**Bordetella pertussis Putative solute-binding periplasmic protein OS (BP3572)**

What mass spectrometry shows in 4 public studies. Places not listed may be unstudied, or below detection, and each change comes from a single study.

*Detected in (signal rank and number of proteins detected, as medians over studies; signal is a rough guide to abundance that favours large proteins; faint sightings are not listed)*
- cultured cells — rank 680 of 1500 (3 studies, 280 to 980)

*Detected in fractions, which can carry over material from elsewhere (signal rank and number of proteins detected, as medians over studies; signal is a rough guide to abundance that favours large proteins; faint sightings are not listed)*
- cultured cells, culture medium — rank 120 of 710 (1 study)

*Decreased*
- iron-depleted vs iron-replete medium, hfq mutant — Bordetella pertussis Tohama I cultured in Steiner-Scholte medium — 3.3× (n=4)